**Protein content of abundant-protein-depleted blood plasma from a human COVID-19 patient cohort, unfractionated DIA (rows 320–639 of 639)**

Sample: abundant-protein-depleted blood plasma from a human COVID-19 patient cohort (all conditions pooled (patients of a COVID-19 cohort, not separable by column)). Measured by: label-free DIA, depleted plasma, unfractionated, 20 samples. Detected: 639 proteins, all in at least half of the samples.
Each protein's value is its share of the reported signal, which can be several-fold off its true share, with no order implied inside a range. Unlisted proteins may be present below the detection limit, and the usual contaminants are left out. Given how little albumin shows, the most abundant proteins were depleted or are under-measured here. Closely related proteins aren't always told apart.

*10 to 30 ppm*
Angiotensin-converting enzyme (ACE) [P12821]; Adenosine deaminase 2 (ADA2) [Q9NZK5]; Angiogenin (ANG) [P03950]; Angiopoietin-related protein 3 (ANGPTL3) [Q9Y5C1]; Apolipoprotein B receptor (APOBR) [Q0VD83]; N-acetyllactosaminide beta-1,3-N-acetylglucosaminyltransferase 2 (B3GNT2) [Q9NY97]; UDP-GlcNAc:betaGal beta-1,3-N-acetylglucosaminyltransferase 8 (B3GNT8) [Q7Z7M8]; Beta-1,4-glucuronyltransferase 1 (B4GAT1) [O43505].
Bleomycin hydrolase (BLMH) [Q13867]; Carbonic anhydrase 2 (CA2) [P00918]; Cell adhesion molecule 1 (CADM1) [Q9BY67]; Calreticulin (CALR) [P27797]; Adenylyl cyclase-associated protein 1 (CAP1) [Q01518]; Calpain-1 catalytic subunit (CAPN1) [P07384]; CD5 antigen-like (CD5L) [O43866]; Cadherin-13 (CDH13) [P55290].
Cell adhesion molecule CEACAM1 (CEACAM1) [P13688]; Chloride intracellular channel protein 1 (CLIC1) [O00299]; Contactin-3 (CNTN3) [Q9P232]; Collagen alpha-1(VI) chain (COL6A1) [P12109]; Cathepsin G (CTSG) [P08311]; Endoplasmic reticulum aminopeptidase 1 (ERAP1) [Q9NZ08]; Exostosin-like 2 (EXTL2) [Q9UBQ6]; Extracellular serine/threonine protein kinase FAM20C (FAM20C) [Q8IXL6].
Vascular endothelial growth factor receptor 3 (FLT4) [P35916]; Ferritin light chain (FTL) [P02792]; Plasma alpha-L-fucosidase (FUCA2) [Q9BTY2]; Rab GDP dissociation inhibitor beta (GDI2) [P50395]; Glucose-6-phosphate isomerase (GPI) [P06744]; Glutathione reductase, mitochondrial (GSR) [P00390]; Histone H1.4 (H1-4) [P10412]; Beta-hexosaminidase subunit beta (HEXB) [P07686].
Heat shock protein HSP 90-alpha (HSP90AA1) [P07900]; Heat shock cognate 71 kDa protein (HSPA8) [P11142]; Intercellular adhesion molecule 3 (ICAM3) [P32942]; Insulin-like growth factor 1 (IGF1) [P05019]; Scaffold protein ILK (ILK) [Q13418]; Inhibin beta C chain (INHBC) [P55103]; Immunoglobulin superfamily containing leucine-rich repeat protein (ISLR) [O14498]; Integrin beta-1 (ITGB1) [P05556].
Mast/stem cell growth factor receptor Kit (KIT) [P10721]; Leukotriene A-4 hydrolase (LTA4H) [P09960]; Myoglobin (MB) [P02144]; Tyrosine-protein kinase Mer (MERTK) [Q12866]; Matrix metalloproteinase-9 (MMP9) [P14780]; Multimerin-1 (MMRN1) [Q13201]; Macrophage mannose receptor 1 (MRC1) [P22897]; Alpha-N-acetylglucosaminidase (NAGLU) [P54802].
Nucleobindin-1 (NUCB1) [Q02818]; Oncoprotein-induced transcript 3 protein (OIT3) [Q8WWZ8]; Protein disulfide-isomerase A3 (PDIA3) [P30101]; Phosphatidylethanolamine-binding protein 4 (PEBP4) [Q96S96]; Bone marrow proteoglycan (PRG2) [P13727]; Prosaposin (PSAP) [P07602]; Prostaglandin-H2 D-isomerase (PTGDS) [P41222]; Receptor-type tyrosine-protein phosphatase F (PTPRF) [P10586].
Retinoic acid receptor responder protein 2 (RARRES2) [Q99969]; Ribonuclease pancreatic (RNASE1) [P07998]; Ribonuclease 4 (RNASE4) [P34096]; Methanethiol oxidase (SELENBP1) [Q13228]; Leukocyte elastase inhibitor (SERPINB1) [P30740]; Band 3 anion transport protein (SLC4A1) [P02730]; Superoxide dismutase [Mn], mitochondrial (SOD2) [P04179]; Extracellular superoxide dismutase [Cu-Zn] (SOD3) [P08294].
Spectrin beta chain, erythrocytic (SPTB) [P11277]; Type 2 lactosamine alpha-2,3-sialyltransferase (ST3GAL6) [Q9Y274]; Transaldolase (TALDO1) [P37837]; Tropomyosin alpha-3 chain (TPM3) [P06753]; Thioredoxin (TXN) [P10599]; Vasodilator-stimulated phosphoprotein (VASP) [P50552]; WD repeat-containing protein 1 (WDR1) [O75083].

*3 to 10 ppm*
Actin-related protein 2 (ACTR2) [P61160]; ADAM DEC1 (ADAMDEC1) [O15204]; ADAMTS-like protein 2 (ADAMTSL2) [Q86TH1]; Adhesion G protein-coupled receptor F5 (ADGRF5) [Q8IZF2]; Adhesion G-protein coupled receptor G6 (ADGRG6) [Q86SQ4]; Alpha-amylase 1B (AMY1B/AMY1C/AMY1A) [P0DTE7]; Angiopoietin-related protein 6 (ANGPTL6) [Q8NI99]; Anthrax toxin receptor 2 (ANTXR2) [P58335]; ADP-ribosylation factor 3 (ARF3/ARF1) [P61204]; Actin-related protein 2/3 complex subunit 4 (ARPC4) [P59998]; Cyclic AMP-dependent transcription factor ATF-6 alpha (ATF6) [P18850].
Cyclic AMP-dependent transcription factor ATF-6 beta (ATF6B) [Q99941]; ATP synthase F(1) complex subunit alpha, mitochondrial (ATP5F1A) [P25705]; Tyrosine-protein kinase receptor UFO (AXL) [P30530]; Beta-1,4-galactosyltransferase 1 (B4GALT1) [P15291]; BPI fold-containing family B member 1 (BPIFB1) [Q8TDL5]; Carbonic anhydrase 3 (CA3) [P07451]; Voltage-dependent calcium channel subunit alpha-2/delta-1 (CACNA2D1) [P54289]; Calmodulin-1 (CALM1/CALM2/CALM3) [P0DP23]; F-actin-capping protein subunit beta (CAPZB) [P47756]; Scavenger receptor cysteine-rich type 1 protein M130 (CD163) [Q86VB7]; Complement decay-accelerating factor (CD55) [P08174].
Complement component C1q receptor (CD93) [Q9NPY3]; Cadherin-related family member 2 (CDHR2) [Q9BYE9]; Cadherin-related family member 5 (CDHR5) [Q9HBB8]; Liver carboxylesterase 1 (CES1) [P23141]; Chromogranin-A (CHGA) [P10645]; Chitinase-3-like protein 1 (CHI3L1) [P36222]; Creatine kinase M-type (CKM) [P06732]; Calsyntenin-1 (CLSTN1) [O94985]; Coronin-1A (CORO1A) [P31146]; Carboxypeptidase Q (CPQ) [Q9Y646]; Macrophage colony-stimulating factor 1 (CSF1) [P09603].
Cystatin-M (CST6) [Q15828]; Cathepsin Z (CTSZ) [Q9UBR2]; D-dopachrome decarboxylase (DDT) [P30046]; Epidermal growth factor receptor (EGFR) [P00533]; Endoglin (ENG) [P17813]; Glutamyl aminopeptidase (ENPEP) [Q07075]; Endoplasmic reticulum aminopeptidase 2 (ERAP2) [Q6P179]; Coagulation factor VIII (F8) [P00451]; Fc receptor-like protein 5 (FCRL5) [Q96RD9]; Fibroblast growth factor receptor 1 (FGFR1) [P11362]; Follistatin-related protein 1 (FSTL1) [Q12841].
Polypeptide N-acetylgalactosaminyltransferase 2 (GALNT2) [Q10471]; Neutral alpha-glucosidase AB (GANAB) [Q14697]; Guanine nucleotide-binding protein G(i) subunit alpha-2 (GNAI2) [P04899]; Golgi membrane protein 1 (GOLM1) [Q8NBJ4]; Glutathione S-transferase P (GSTP1) [P09211]; Heat shock protein HSP 90-beta (HSP90AB1) [P08238]; Heat shock 70 kDa protein 1A (HSPA1A/HSPA1B) [P0DMV8]; Heat shock protein beta-1 (HSPB1) [P04792]; Hyaluronidase-1 (HYAL1) [Q12794]; Hypoxia up-regulated protein 1 (HYOU1) [Q9Y4L1]; Isocitrate dehydrogenase [NADP] cytoplasmic (IDH1) [O75874].
Cation-independent mannose-6-phosphate receptor (IGF2R) [P11717]; Insulin-like growth factor-binding protein 2 (IGFBP2) [P18065]; Insulin-like growth factor-binding protein 5 (IGFBP5) [P24593]; Insulin-like growth factor-binding protein 7 (IGFBP7) [Q16270]; Immunoglobulin heavy constant gamma 3 (IGHG3) [P01860]; Immunoglobulin lambda variable 3-25 (IGLV3-25) [P01717]; Interleukin enhancer-binding factor 3 (ILF3) [Q12906]; Integrin beta-3 (ITGB3) [P05106]; Integral membrane protein 2B (ITM2B) [Q9Y287]; Immunoglobulin J chain (JCHAIN) [P01591]; Laminin subunit beta-1 (LAMB1) [P07942].
Lysosome-associated membrane glycoprotein 1 (LAMP1) [P11279]; Cytosol aminopeptidase (LAP3) [P28838]; Alpha-mannosidase 2x (MAN2A2) [P49641]; Macrophage receptor MARCO (MARCO) [Q9UEW3]; Microtubule-associated serine/threonine-protein kinase 2 (MAST2) [Q6P0Q8]; Malate dehydrogenase, cytoplasmic (MDH1) [P40925]; Hepatocyte growth factor receptor (MET) [P08581]; Matrix Gla protein (MGP) [P08493]; Microsomal triglyceride transfer protein large subunit (MTTP) [P55157]; Myosin regulatory light chain 12B (MYL12B/MYL12A) [O14950]; Myosin regulatory light polypeptide 9 (MYL9) [P24844].
Neural cell adhesion molecule 2 (NCAM2) [O15394]; Nectin-1 (NECTIN1) [Q15223]; Neogenin (NEO1) [Q92859]; NIF3-like protein 1 (NIF3L1) [Q9GZT8]; Neurogenic locus notch homolog protein 3 (NOTCH3) [Q9UM47]; Mimecan (OGN) [P20774]; Osteomodulin (OMD) [Q99983]; Osteoclast-associated immunoglobulin-like receptor (OSCAR) [Q8IYS5]; Protein disulfide-isomerase (P4HB) [P07237]; Peptidyl-glycine alpha-amidating monooxygenase (PAM) [P19021]; Platelet-derived growth factor receptor beta (PDGFRB) [P09619].
PDZ and LIM domain protein 1 (PDLIM1) [O00151]; Plexin-B1 (PLXNB1) [O43157]; Peptidyl-prolyl cis-trans isomerase B (PPIB) [P23284]; Proline-rich acidic protein 1 (PRAP1) [Q96NZ9]; Lysosomal Pro-X carboxypeptidase (PRCP) [P42785]; Peroxiredoxin-1 (PRDX1) [Q06830]; Glucosidase 2 subunit beta (PRKCSH) [P14314]; Neurotrypsin (PRSS12) [P56730]; Myeloblastin (PRTN3) [P24158]; Proteasome subunit alpha type-1 (PSMA1) [P25786]; Proteasome subunit alpha type-2 (PSMA2) [P25787].
Proteasome subunit alpha type-4 (PSMA4) [P25789]; Proteasome subunit alpha type-5 (PSMA5) [P28066]; Proteasome subunit alpha type-6 (PSMA6) [P60900]; Proteasome subunit alpha type-7 (PSMA7) [O14818]; Proteasome subunit beta type-2 (PSMB2) [P49721]; Proteasome subunit beta type-8 (PSMB8) [P28062]; Receptor-type tyrosine-protein phosphatase mu (PTPRM) [P28827]; Pentraxin-related protein PTX3 (PTX3) [P26022]; Ras-related protein Rab-10 (RAB10) [P61026]; Ras-related protein Rab-7a (RAB7A) [P51149]; Ras-related protein Rap-1b (RAP1B) [P61224].
Non-secretory ribonuclease (RNASE2) [P10153]; Roundabout homolog 4 (ROBO4) [Q8WZ75]; Ras suppressor protein 1 (RSU1) [Q15404]; Secretoglobin family 3A member 1 (SCGB3A1) [Q96QR1]; Semaphorin-4B (SEMA4B) [Q9NPR2]; Sialic acid-binding Ig-like lectin 14 (SIGLEC14) [Q08ET2]; Stress-induced-phosphoprotein 1 (STIP1) [P31948]; Tissue factor pathway inhibitor (TFPI) [P10646]; Trinucleotide repeat-containing gene 18 protein (TNRC18) [O15417]; Triosephosphate isomerase (TPI1) [P60174]; Tropomyosin alpha-1 chain (TPM1) [P09493].
Tubulin beta-1 chain (TUBB1) [Q9H4B7]; Thymidine phosphorylase (TYMP) [P19971]; Polyubiquitin-B (UBB/UBC/RPS27A/…) [P0CG47]; UTP--glucose-1-phosphate uridylyltransferase (UGP2) [Q16851]; Uromodulin (UMOD) [P07911]; Transitional endoplasmic reticulum ATPase (VCP) [P55072]; Vimentin (VIM) [P08670]; V-set and immunoglobulin domain-containing protein 4 (VSIG4) [Q9Y279]; Tryptophan--tRNA ligase, cytoplasmic (WARS1) [P23381]; 14-3-3 protein epsilon (YWHAE) [P62258]; Zyxin (ZYX) [Q15942].

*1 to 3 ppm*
Actin-related protein 3 (ACTR3) [P61158]; Adhesion G protein-coupled receptor E5 (ADGRE5) [P48960]; Adhesion G protein-coupled receptor L4 (ADGRL4) [Q9HBW9]; Agrin (AGRN) [O00468]; Aldehyde dehydrogenase 1A1 (ALDH1A1) [P00352]; Anthrax toxin receptor 1 (ANTXR1) [Q9H6X2]; Annexin A2 (ANXA2) [P07355]; Apolipoprotein A-V (APOA5) [Q6Q788]; Rho GDP-dissociation inhibitor 2 (ARHGDIB) [P52566]; Actin-related protein 2/3 complex subunit 2 (ARPC2) [O15144].
Actin-related protein 2/3 complex subunit 5 (ARPC5) [O15511]; Ecto-ADP-ribosyltransferase 3 (ART3) [Q13508]; Ecto-ADP-ribosyltransferase 4 (ART4) [Q93070]; Asporin (ASPN) [Q9BXN1]; ATP synthase F(1) complex subunit beta, mitochondrial (ATP5F1B) [P06576]; Bone morphogenetic protein 1 (BMP1) [P13497]; Bisphosphoglycerate mutase (BPGM) [P07738]; Caveolae-associated protein 2 (CAVIN2) [O95810]; Endosialin (CD248) [Q9HCU0]; CD59 glycoprotein (CD59) [P13987].
Cartilage intermediate layer protein 2 (CILP2) [Q8IUL8]; C-type lectin domain family 11 member A (CLEC11A) [Q9Y240]; Ciliary neurotrophic factor receptor subunit alpha (CNTFR) [P26992]; Contactin-4 (CNTN4) [Q8IWV2]; Collagen alpha-1(XV) chain (COL15A1) [P39059]; Coronin-1C (CORO1C) [Q9ULV4]; Corticotropin-releasing factor-binding protein (CRHBP) [P24387]; Dipeptidyl peptidase 1 (CTSC) [P53634]; Cathepsin F (CTSF) [Q9UBX1]; Pro-cathepsin H (CTSH) [P09668].
Cathepsin S (CTSS) [P25774]; Dystroglycan 1 (DAG1) [Q14118]; Acyl-CoA-binding protein (DBI) [P07108]; Dickkopf-related protein 3 (DKK3) [Q9UBP4]; Desmoplakin (DSP) [P15924]; Nucleoside diphosphate phosphatase ENTPD5 (ENTPD5) [O75356]; Exostosin-1 (EXT1) [Q16394]; Exostosin-2 (EXT2) [Q93063]; Prolyl endopeptidase FAP (FAP) [Q12884]; Fructose-1,6-bisphosphatase 1 (FBP1) [P09467].
Ficolin-1 (FCN1) [O00602]; Fibroblast growth factor-binding protein 2 (FGFBP2) [Q9BYJ0]; Rab GDP dissociation inhibitor alpha (GDI1) [P31150]; Golgi-associated plant pathogenesis-related protein 1 (GLIPR2) [Q9H4G4]; Guanine nucleotide-binding protein G(I)/G(S)/G(T) subunit beta-1 (GNB1/GNB2/GNB4) [P62873]; Aspartate aminotransferase, cytoplasmic (GOT1) [P17174]; Platelet glycoprotein Ib beta chain (GP1BB) [P13224]; Progranulin (GRN) [P28799]; Hemoglobin subunit delta (HBD) [P02042]; Immunoglobulin superfamily DCC subclass member 4 (IGDCC4) [Q8TDY8].
Immunoglobulin heavy constant gamma 4 (IGHG4) [P01861]; Immunoglobulin heavy variable 1-69 (IGHV1-69) [P01742]; Immunoglobulin kappa variable 1-6 (IGKV1-6) [A0A0C4DH72]; Immunoglobulin kappa variable 1-8 (IGKV1-8/IGKV1-9) [A0A0C4DH67]; Immunoglobulin lambda variable 2-18 (IGLV2-18) [A0A075B6J9]; Indian hedgehog protein (IHH) [Q14623]; Interleukin-1 receptor type 2 (IL1R2) [P27930]; Inhibin beta E chain (INHBE) [P58166]; Integrin alpha-2 (ITGA2) [P17301]; BTB/POZ domain-containing protein KCTD12 (KCTD12) [Q96CX2].
Keratinocyte differentiation-associated protein (KRTDAP) [P60985]; Laminin subunit gamma-1 (LAMC1) [P11047]; Protein ERGIC-53 (LMAN1) [P49257]; Vesicular integral-membrane protein VIP36 (LMAN2) [Q12907]; Limbic system-associated membrane protein (LSAMP) [Q13449]; Alpha-1,3-mannosyl-glycoprotein 2-beta-N-acetylglucosaminyltransferase (MGAT1) [P26572]; Nucleoside diphosphate kinase A (NME1) [P15531]; Nucleoside diphosphate kinase B (NME2) [P22392]; Neuropilin-2 (NRP2) [O60462]; Platelet endothelial cell adhesion molecule (PECAM1) [P16284].
Phosphoglycerate mutase 1 (PGAM1) [P18669]; 6-phosphogluconate dehydrogenase, decarboxylating (PGD) [P52209]; Plexin-B2 (PLXNB2) [O15031]; Proteasome subunit beta type-3 (PSMB3) [P49720]; Proteasome activator complex subunit 1 (PSME1) [Q06323]; Receptor-type tyrosine-protein phosphatase beta (PTPRB) [P23467]; Receptor-type tyrosine-protein phosphatase S (PTPRS) [Q13332]; Receptor-type tyrosine-protein phosphatase zeta (PTPRZ1) [P23471]; Ras-related protein Rab-11B (RAB11B) [Q15907]; Ras-related protein Rab-27B (RAB27B) [O00194].
Reticulon-4 receptor-like 2 (RTN4RL2) [Q86UN3]; Plasminogen activator inhibitor 1 (SERPINE1) [P05121]; Solute carrier family 2, facilitated glucose transporter member 3 (SLC2A3) [P11169]; Solute carrier family 38 member 10 (SLC38A10) [Q9HBR0]; Antileukoproteinase (SLPI) [P03973]; Cyclic GMP-AMP phosphodiesterase SMPDL3A (SMPDL3A) [Q92484]; SPARC-like protein 1 (SPARCL1) [Q14515]; Serine protease inhibitor Kazal-type 5 (SPINK5) [Q9NQ38]; Soluble scavenger receptor cysteine-rich domain-containing protein SSC5D (SSC5D) [A1L4H1]; Stabilin-1 (STAB1) [Q9NY15].
Stomatin (STOM) [P27105]; Sushi, von Willebrand factor type A, EGF and pentraxin domain-containing protein 1 (SVEP1) [Q4LDE5]; Transforming growth factor beta-1 proprotein (TGFB1) [P01137]; Tyrosine-protein kinase receptor Tie-1 (TIE1) [P35590]; Synaptic vesicle membrane protein VAT-1 homolog (VAT1) [Q99536]; Versican core protein (VCAN) [P13611]; Xaa-Pro aminopeptidase 2 (XPNPEP2) [O43895]; 14-3-3 protein beta/alpha (YWHAB) [P31946].

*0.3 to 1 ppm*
Amyloid-beta precursor protein (APP) [P05067]; Rho GDP-dissociation inhibitor 1 (ARHGDIA) [P52565]; Cathepsin B (CTSB) [P07858]; Dermokine (DMKN) [Q6E0U4]; Fibrillin-1 (FBN1) [P35555]; Fibroblast growth factor receptor 4 (FGFR4) [P22455]; Fructosamine-3-kinase (FN3K) [Q9H479]; Protein HEG homolog 1 (HEG1) [Q9ULI3]; Neural cell adhesion molecule L1 (L1CAM) [P32004]; Latent-transforming growth factor beta-binding protein 1 (LTBP1) [Q14766]; Protocadherin-18 (PCDH18) [Q9HCL0]; Plexin domain-containing protein 1 (PLXDC1) [Q8IUK5]; Inactive tyrosine-protein kinase 7 (PTK7) [Q13308]; Receptor-type tyrosine-protein phosphatase kappa (PTPRK) [Q15262]; Lithostathine-1-alpha (REG1A) [P05451]; Protein S100-A12 (S100A12) [P80511]; Semaphorin-3G (SEMA3G) [Q9NS98]; Spondin-1 (SPON1) [Q9HCB6]; Tsukushi (TSKU) [Q8WUA8].